## camsap1b, Calmodulin-regulated spectrin-associated protein 1-B in Danio rerio [A5WUN7]

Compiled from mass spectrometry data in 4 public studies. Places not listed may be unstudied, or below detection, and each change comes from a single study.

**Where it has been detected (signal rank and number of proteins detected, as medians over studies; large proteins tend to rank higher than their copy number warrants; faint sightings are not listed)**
  ventricle; rank 2200 of 5000 (1 study)
  atrium; rank 2400 of 5300 (1 study)
  PAC2 cells; rank 3700 of 6400 (1 study)
  embryo; rank 3800 of 5700 (2 studies, 2600 to 5000)

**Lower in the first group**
  day 28 (late stationary phase) vs day 4 (early exponential phase) — zebrafish PAC2 embryonic cell line cultured cells — 2.1x (n=3)